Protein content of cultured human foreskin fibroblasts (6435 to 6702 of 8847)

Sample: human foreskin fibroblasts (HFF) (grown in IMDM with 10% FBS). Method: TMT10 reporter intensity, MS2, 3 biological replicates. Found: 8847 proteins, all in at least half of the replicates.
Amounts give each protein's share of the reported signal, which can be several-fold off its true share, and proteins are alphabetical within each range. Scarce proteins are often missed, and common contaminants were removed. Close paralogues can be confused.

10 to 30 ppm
* A0A1P0AZG4
* ABAT (4-aminobutyrate aminotransferase, mitochondrial) [P80404]
* ADARB1 (Double-stranded RNA-specific editase 1) [P78563]
* ADCY3 (Adenylate cyclase type 3) [O60266]
* ADCY6 (Adenylate cyclase type 6) [O43306]
* AEBP2 (Zinc finger protein AEBP2) [Q6ZN18]
* ALDH1A2 (Retinal dehydrogenase 2) [O94788]
* ALKBH7 (Alpha-ketoglutarate-dependent dioxygenase alkB homolog 7, mitochondrial) [Q9BT30]
* AMMECR1 (Nuclear protein AMMECR1) [Q9Y4X0]
* AMZ2 (Archaemetzincin-2) [Q86W34]
* ANKRD16 (Ankyrin repeat domain-containing protein 16) [Q6P6B7]
* AP3S2 (AP-3 complex subunit sigma-2) [P59780]
* APH1A (Gamma-secretase subunit APH-1A) [Q96BI3]
* ARHGAP23 (Rho GTPase-activating protein 23) [Q9P227]
* ARHGAP32 (Rho GTPase-activating protein 32) [A7KAX9]
* ARLN (Sarcoplasmic/endoplasmic reticulum calcium ATPase regulator ARLN) [Q8WVX3]
* ARVCF (Splicing regulator ARVCF) [O00192]
* ASB3 (Ankyrin repeat and SOCS box protein 3) [Q9Y575]
* ATF7 (Cyclic AMP-dependent transcription factor ATF-7) [P17544]
* BAG4 (BAG family molecular chaperone regulator 4) [O95429]
* BBC3 (Bcl-2-binding component 3, isoforms 1/2) [Q9BXH1]
* BCL9 (B-cell CLL/lymphoma 9 protein) [O00512]
* BDH1 (D-beta-hydroxybutyrate dehydrogenase, mitochondrial) [Q02338]
* BORCS5 (BLOC-1-related complex subunit 5) [Q969J3]
* BORCS6 (BLOC-1-related complex subunit 6) [Q96GS4]
* BRI3BP (BRI3-binding protein) [Q8WY22]
* BRPF3 (Bromodomain and PHD finger-containing protein 3) [Q9ULD4]
* BTBD2 (BTB/POZ domain-containing protein 2) [Q9BX70]
* BTN2A1 (Butyrophilin subfamily 2 member A1) [Q7KYR7]
* C1orf122 (Uncharacterized protein C1orf122) [Q6ZSJ8]
* C4orf50 (Uncharacterized protein C4orf50) [Q6ZRC1]
* CAMKMT (Calmodulin-lysine N-methyltransferase) [Q7Z624]
* CASP8AP2 (CASP8-associated protein 2) [Q9UKL3]
* CASTOR2 (Cytosolic arginine sensor for mTORC1 subunit 2) [A6NHX0]
* CBLL1 (E3 ubiquitin-protein ligase Hakai) [Q75N03]
* CCDC134 (Coiled-coil domain-containing protein 134) [Q9H6E4]
* CCDC152 (Coiled-coil domain-containing protein 152) [Q4G0S7]
* CCDC82 (Coiled-coil domain-containing protein 82) [Q8N4S0]
* CCDC97 (Coiled-coil domain-containing protein 97) [Q96F63]
* CCNC (Cyclin-C) [P24863]
* CD320 (CD320 antigen) [Q9NPF0]
* CDC42SE2 (CDC42 small effector protein 2) [Q9NRR3]
* CDC6 (Cell division control protein 6 homolog) [Q99741]
* CEND1 (Cell cycle exit and neuronal differentiation protein 1) [Q8N111]
* CENPC (Centromere protein C) [Q03188]
* CEP44 (Centrosomal protein of 44 kDa) [Q9C0F1]
* CHRAC1 (Chromatin accessibility complex protein 1) [Q9NRG0]
* CIAO3 (Cytosolic iron-sulfur assembly component 3) [Q9H6Q4]
* CMC1 (COX assembly mitochondrial protein homolog) [Q7Z7K0]
* CMTM6 (CKLF-like MARVEL transmembrane domain-containing protein 6) [Q9NX76]
* CNKSR2 (Connector enhancer of kinase suppressor of ras 2) [Q8WXI2]
* CNTRL (Centriolin) [Q7Z7A1]
* COL7A1 (Collagen alpha-1(VII) chain) [Q02388]
* COPRS (Coordinator of PRMT5 and differentiation stimulator) [Q9NQ92]
* COX15 (Heme A synthase COX15) [Q7KZN9]
* COX18 (Cytochrome c oxidase assembly protein COX18, mitochondrial) [Q8N8Q8]
* COX7A2 (Cytochrome c oxidase subunit 7A2, mitochondrial) [P14406]
* CPAP (Centrosomal P4.1-associated protein) [Q9HC77]
* CPNE8 (Copine-8) [Q86YQ8]
* CSPP1 (Centrosome and spindle pole-associated protein 1) [Q1MSJ5]
* CTBS (Di-N-acetylchitobiase) [Q01459]
* CTSK (Cathepsin K) [P43235]
* CYBA (Cytochrome b-245 light chain) [P13498]
* DAD1 (Dolichyl-diphosphooligosaccharide--protein glycosyltransferase subunit DAD1) [P61803]
* DCAF5 (DDB1- and CUL4-associated factor 5) [Q96JK2]
* DCLK2 (Serine/threonine-protein kinase DCLK2) [Q8N568]
* DENND3 (DENN domain-containing protein 3) [A2RUS2]
* DEPDC1B (DEP domain-containing protein 1B) [Q8WUY9]
* DGCR6/DGCR6L (Protein DGCR6) [Q14129]
* DGUOK (Deoxyguanosine kinase, mitochondrial) [Q16854]
* DHRSX (Polyprenol dehydrogenase) [Q8N5I4]
* DIS3L (DIS3-like exonuclease 1) [Q8TF46]
* DNAJB9 (DnaJ homolog subfamily B member 9) [Q9UBS3]
* DOCK4 (Dedicator of cytokinesis protein 4) [Q8N1I0]
* EIF4EBP2 (Eukaryotic translation initiation factor 4E-binding protein 2) [Q13542]
* ELF1 (ETS-related transcription factor Elf-1) [P32519]
* ELL2 (RNA polymerase II elongation factor ELL2) [O00472]
* ELP5 (Elongator complex protein 5) [Q8TE02]
* EPDR1 (Mammalian ependymin-related protein 1) [Q9UM22]
* FAM222B (Protein FAM222B) [Q8WU58]
* FAM32A (Protein FAM32A) [Q9Y421]
* FBXO2 (F-box only protein 2) [Q9UK22]
* FGD1 (FYVE, RhoGEF and PH domain-containing protein 1) [P98174]
* FKBPL (FK506-binding protein-like) [Q9UIM3]
* FLVCR1 (Choline/ethanolamine transporter FLVCR1) [Q9Y5Y0]
* FOXO3 (Forkhead box protein O3) [O43524]
* FOXO4 (Forkhead box protein O4) [P98177]
* FSAF1 (40S small subunit processome assembly factor 1) [Q8NDD1]
* FUT11 (GDP-fucose protein O-fucosyltransferase 4) [Q495W5]
* GAMT (Guanidinoacetate N-methyltransferase) [Q14353]
* GMEB2 (Glucocorticoid modulatory element-binding protein 2) [Q9UKD1]
* GPAM (Glycerol-3-phosphate acyltransferase 1, mitochondrial) [Q9HCL2]
* GPATCH2L (G patch domain-containing protein 2-like) [Q9NWQ4]
* GPBP1 (Vasculin) [Q86WP2]
* GSTM1 (Glutathione S-transferase Mu 1) [P09488]
* GTF2A2 (Transcription initiation factor IIA subunit 2) [P52657]
* HAL (Histidine ammonia-lyase) [P42357]
* HDDC2 (5'-deoxynucleotidase HDDC2) [Q7Z4H3]
* HID1 (Protein HID1) [Q8IV36]
* HSPB2 (Heat shock protein beta-2) [Q16082]
* IFT20 (Intraflagellar transport protein 20 homolog) [Q8IY31]
* IFT22 (Intraflagellar transport protein 22 homolog) [Q9H7X7]
* IFT56 (Intraflagellar transport protein 56) [A0AVF1]
* ING2 (Inhibitor of growth protein 2) [Q9H160]
* INPP4A (Inositol polyphosphate-4-phosphatase type I A) [Q96PE3]
* INPP4B (Inositol polyphosphate 4-phosphatase type II) [O15327]
* KBTBD7 (Kelch repeat and BTB domain-containing protein 7) [Q8WVZ9]
* KBTBD8 (Kelch repeat and BTB domain-containing protein 8) [Q8NFY9]
* KIAA0319L (Dyslexia-associated protein KIAA0319-like protein) [Q8IZA0]
* KIF18B (Kinesin-like protein KIF18B) [Q86Y91]
* KLRG2 (Killer cell lectin-like receptor subfamily G member 2) [A4D1S0]
* L3HYPDH (Trans-3-hydroxy-L-proline dehydratase) [Q96EM0]
* LIN7A (Protein lin-7 homolog A) [O14910]
* LRP8 (Low-density lipoprotein receptor-related protein 8) [Q14114]
* LRRC8C (Volume-regulated anion channel subunit LRRC8C) [Q8TDW0]
* MAF1 (Repressor of RNA polymerase III transcription MAF1 homolog) [Q9H063]
* MAP2 (Microtubule-associated protein 2) [P11137]
* MARS2 (Methionine--tRNA ligase, mitochondrial) [Q96GW9]
* MCL1 (Induced myeloid leukemia cell differentiation protein Mcl-1) [Q07820]
* MDFIC (MyoD family inhibitor domain-containing protein) [Q9P1T7]
* MED10 (Mediator of RNA polymerase II transcription subunit 10) [Q9BTT4]
* MEF2D (Myocyte-specific enhancer factor 2D) [Q14814]
* MFSD4B (Sodium-dependent glucose transporter 1) [Q5TF39]
* MIF4GD (MIF4G domain-containing protein) [A9UHW6]
* MKRN1 (E3 ubiquitin-protein ligase makorin-1) [Q9UHC7]
* MLPH (Melanophilin) [Q9BV36]
* MMAB (Corrinoid adenosyltransferase MMAB) [Q96EY8]
* MOSPD1 (Motile sperm domain-containing protein 1) [Q9UJG1]
* MRGBP (MRG/MORF4L-binding protein) [Q9NV56]
* MRNIP (MRN complex-interacting protein) [Q6NTE8]
* MRPL30 (Large ribosomal subunit protein uL30m) [Q8TCC3]
* MRPS14 (Small ribosomal subunit protein uS14m) [O60783]
* MSANTD3 (Myb/SANT-like DNA-binding domain-containing protein 3) [Q96H12]
* MT-ND4 (NADH-ubiquinone oxidoreductase chain 4) [P03905]
* MTARC1 (Mitochondrial amidoxime-reducing component 1) [Q5VT66]
* MTG2 (Mitochondrial ribosome-associated GTPase 2) [Q9H4K7]
* MTO1 (5-taurinomethyluridine-[tRNA] synthase subunit MTO1, mitochondrial) [Q9Y2Z2]
* MYO5C (Unconventional myosin-Vc) [Q9NQX4]
* NARF (Nuclear prelamin A recognition factor) [Q9UHQ1]
* NCOA6 (Nuclear receptor coactivator 6) [Q14686]
* NDFIP2 (NEDD4 family-interacting protein 2) [Q9NV92]
* NDUFAF6 (NADH dehydrogenase (ubiquinone) complex I, assembly factor 6) [Q330K2]
* NDUFB8 (NADH dehydrogenase [ubiquinone] 1 beta subcomplex subunit 8, mitochondrial) [O95169]
* NET1 (Neuroepithelial cell-transforming gene 1 protein) [Q7Z628]
* NGRN (Neugrin) [Q9NPE2]
* NHS (Actin remodeling regulator NHS) [Q6T4R5]
* NKIRAS1 (NF-kappa-B inhibitor-interacting Ras-like protein 1) [Q9NYS0]
* NLRX1 (NLR family member X1) [Q86UT6]
* NPM3 (Nucleoplasmin-3) [O75607]
* NSMCE4A (Non-structural maintenance of chromosomes element 4 homolog A) [Q9NXX6]
* NTHL1 (Endonuclease III-like protein 1) [P78549]
* OCLN (Occludin) [Q16625]
* OTUD3 (OTU domain-containing protein 3) [Q5T2D3]
* OXSM (3-oxoacyl-[acyl-carrier-protein] synthase, mitochondrial) [Q9NWU1]
* PAGR1 (PAXIP1-associated glutamate-rich protein 1) [Q9BTK6]
* PARL (Presenilin-associated rhomboid-like protein, mitochondrial) [Q9H300]
* PCDH18 (Protocadherin-18) [Q9HCL0]
* PCDHGB6/PCDHGB3 (Protocadherin gamma-B6) [Q9Y5F9]
* PDE3A (cGMP-inhibited 3',5'-cyclic phosphodiesterase 3A) [Q14432]
* PDF (Peptide deformylase, mitochondrial) [Q9HBH1]
* PHF20 (PHD finger protein 20) [Q9BVI0]
* PI4K2B (Phosphatidylinositol 4-kinase type 2-beta) [Q8TCG2]
* PIGA (Phosphatidylinositol N-acetylglucosaminyltransferase subunit A) [P37287]
* PIP4P2 (Type 2 phosphatidylinositol 4,5-bisphosphate 4-phosphatase) [Q8N4L2]
* POMT1 (Protein O-mannosyl-transferase 1) [Q9Y6A1]
* PPP1R11 (E3 ubiquitin-protein ligase PPP1R11) [O60927]
* PPP1R13B (Apoptosis-stimulating of p53 protein 1) [Q96KQ4]
* PPP2R2D (Serine/threonine-protein phosphatase 2A 55 kDa regulatory subunit B delta isoform) [Q66LE6]
* PPP3CC (Serine/threonine-protein phosphatase 2B catalytic subunit gamma isoform) [P48454]
* PRKAB2 (5'-AMP-activated protein kinase subunit beta-2) [O43741]
* PROCR (Endothelial protein C receptor) [Q9UNN8]
* PRXL2B (Prostamide/prostaglandin F synthase) [Q8TBF2]
* PSEN1 (Presenilin-1) [P49768]
* PTEN (Phosphatidylinositol 3,4,5-trisphosphate 3-phosphatase and dual-specificity protein phosphatase PTEN) [P60484]
* PTTG1/PTTG2 (Securin) [O95997]
* RAPGEF2 (Rap guanine nucleotide exchange factor 2) [Q9Y4G8]
* RARRES2 (Retinoic acid receptor responder protein 2) [Q99969]
* RASSF3 (Ras association domain-containing protein 3) [Q86WH2]
* RAX (Retinal homeobox protein Rx) [Q9Y2V3]
* RELB (Transcription factor RelB) [Q01201]
* RIC8B (Chaperone Ric-8B) [Q9NVN3]
* RIMS2 (Regulating synaptic membrane exocytosis 2) [D6RA03]
* RIN1 (Ras and Rab interactor 1) [Q13671]
* RMC1 (Regulator of MON1-CCZ1 complex) [Q96DM3]
* RNASET2 (Ribonuclease T2) [O00584]
* RNF149 (E3 ubiquitin-protein ligase RNF149) [Q8NC42]
* RNF170 (E3 ubiquitin-protein ligase RNF170) [Q96K19]
* RPP25L (Ribonuclease P protein subunit p25-like protein) [Q8N5L8]
* RPS6KA5 (Ribosomal protein S6 kinase alpha-5) [O75582]
* SAYSD1 (SAYSvFN domain-containing protein 1) [Q9NPB0]
* SCARF2 (Scavenger receptor class F member 2) [Q96GP6]
* SCO2 (Protein SCO2 homolog, mitochondrial) [O43819]
* SCYL3 (Protein-associating with the carboxyl-terminal domain of ezrin) [Q8IZE3]
* SDK1 (Protein sidekick-1) [Q7Z5N4]
* SEC11C (Signal peptidase complex catalytic subunit SEC11C) [Q9BY50]
* SEPHS2 (Selenide, water dikinase 2) [Q99611]
* SESN1 (Sestrin-1) [Q9Y6P5]
* SH3BP5 (SH3 domain-binding protein 5) [O60239]
* SIX4 (Homeobox protein SIX4) [Q9UIU6]
* SLC12A7 (Solute carrier family 12 member 7) [Q9Y666]
* SLC2A13 (Proton myo-inositol cotransporter) [Q96QE2]
* SLC30A7 (Zinc transporter 7) [Q8NEW0]
* SNX14 (Sorting nexin-14) [Q9Y5W7]
* SP140L (Nuclear body protein SP140-like protein) [Q9H930]
* SP4 (Transcription factor Sp4) [Q02446]
* SPHK1 (Sphingosine kinase 1) [Q9NYA1]
* STARD3NL (STARD3 N-terminal-like protein) [O95772]
* STK38L (Serine/threonine-protein kinase 38-like) [Q9Y2H1]
* STX17 (Syntaxin-17) [P56962]
* SV2A (Synaptic vesicle glycoprotein 2A) [Q7L0J3]
* SYDE1 (Rho GTPase-activating protein SYDE1) [Q6ZW31]
* SYF2 (Pre-mRNA-splicing factor SYF2) [O95926]
* TCF7L1 (Transcription factor 7-like 1) [Q9HCS4]
* TDRD3 (Tudor domain-containing protein 3) [Q9H7E2]
* TEAD4 (Transcriptional enhancer factor TEF-3) [Q15561]
* TEPSIN (AP-4 complex accessory subunit Tepsin) [Q96N21]
* TFPI (Tissue factor pathway inhibitor) [P10646]
* THEM6 (Protein THEM6) [Q8WUY1]
* THSD4 (Thrombospondin type-1 domain-containing protein 4) [Q6ZMP0]
* TIMP1 (Metalloproteinase inhibitor 1) [P01033]
* TMCO3 (Transmembrane and coiled-coil domain-containing protein 3) [Q6UWJ1]
* TMED1 (Transmembrane emp24 domain-containing protein 1) [Q13445]
* TMEM237 (Transmembrane protein 237) [Q96Q45]
* TMEM41A (Transmembrane protein 41A) [Q96HV5]
* TMEM63B (Mechanosensitive cation channel TMEM63B) [Q5T3F8]
* TMEM98 (Transmembrane protein 98) [Q9Y2Y6]
* TMT1A (Thiol S-methyltransferase TMT1A) [Q9H8H3]
* TMUB2 (Transmembrane and ubiquitin-like domain-containing protein 2) [Q71RG4]
* TNFRSF10B (Tumor necrosis factor receptor superfamily member 10B) [O14763]
* TONSL (Tonsoku-like protein) [Q96HA7]
* TPRN (Taperin) [Q4KMQ1]
* TRHDE (Thyrotropin-releasing hormone-degrading ectoenzyme) [Q9UKU6]
* TSHZ3 (Teashirt homolog 3) [Q63HK5]
* TSPAN4 (Tetraspanin-4) [O14817]
* TSR2 (Pre-rRNA-processing protein TSR2 homolog) [Q969E8]
* TTC21B (Tetratricopeptide repeat protein 21B) [Q7Z4L5]
* TUFT1 (Tuftelin) [Q9NNX1]
* TXNDC15 (Thioredoxin domain-containing protein 15) [Q96J42]
* UBE3B (Ubiquitin-protein ligase E3B) [Q7Z3V4]
* UBIAD1 (UbiA prenyltransferase domain-containing protein 1) [Q9Y5Z9]
* UQCR10 (Cytochrome b-c1 complex subunit 9) [Q9UDW1]
* USP20 (Ubiquitin carboxyl-terminal hydrolase 20) [Q9Y2K6]
* USP38 (Ubiquitin carboxyl-terminal hydrolase 38) [Q8NB14]
* UXS1 (UDP-glucuronic acid decarboxylase 1) [Q8NBZ7]
* VEPH1 (Ventricular zone-expressed PH domain-containing protein homolog 1) [Q14D04]
* VGLL4 (Transcription cofactor vestigial-like protein 4) [Q14135]
* VHL (von Hippel-Lindau disease tumor suppressor) [P40337]
* VMA21 (Vacuolar ATPase assembly integral membrane protein VMA21) [Q3ZAQ7]
* WDR19 (WD repeat-containing protein 19) [Q8NEZ3]
* WIPF3 (WAS/WASL-interacting protein family member 3) [A6NGB9]
* XPR1 (Solute carrier family 53 member 1) [Q9UBH6]
* ZBTB21 (Zinc finger and BTB domain-containing protein 21) [Q9ULJ3]
* ZBTB40 (Zinc finger and BTB domain-containing protein 40) [Q9NUA8]
* ZCCHC17 (Zinc finger CCHC domain-containing protein 17) [Q9NP64]
* ZFP91 (E3 ubiquitin-protein ligase ZFP91) [Q96JP5]
* ZMIZ1 (Zinc finger MIZ domain-containing protein 1) [Q9ULJ6]
* ZNF195 (Zinc finger protein 195) [O14628]
* ZNF280D (Zinc finger protein 280D) [Q6N043]
* ZNF358 (Zinc finger protein 358) [Q9NW07]
* ZNF423 (Zinc finger protein 423) [Q2M1K9]
* ZNF525 (Zinc finger protein 525) [Q8N782]
* ZNF574 (Zinc finger protein 574) [Q6ZN55]
* ZNF600 (Zinc finger protein 600) [Q6ZNG1]
* ZNF768 (Zinc finger protein 768) [Q9H5H4]
* ZNF787 (Zinc finger protein 787) [Q6DD87]
* ZNF85 (Zinc finger protein 85) [Q03923]
* ZNHIT2 (Zinc finger HIT domain-containing protein 2) [Q9UHR6]
* ZSCAN18 (Zinc finger and SCAN domain-containing protein 18) [Q8TBC5]